== C53B7.3, DUF7107 domain-containing protein in Caenorhabditis elegans [H2KZE4] ==

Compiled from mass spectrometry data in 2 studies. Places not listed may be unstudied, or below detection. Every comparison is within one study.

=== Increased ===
UV-B (60 mJ/cm2, 6 h) vs mock treatment — whole L1 larvae of Caenorhabditis elegans (wild type N2) — 2.2-fold (n=5)
UV-B (60 mJ/cm2, 6 h) vs mock treatment — whole L1 larvae of Caenorhabditis elegans lin-52(n771) mutants — 1.6-fold (n=5)
daf-2(e1370) vs wild type, both at day 15 of adulthood — whole adult C. elegans worms — 5.7-fold (n=4)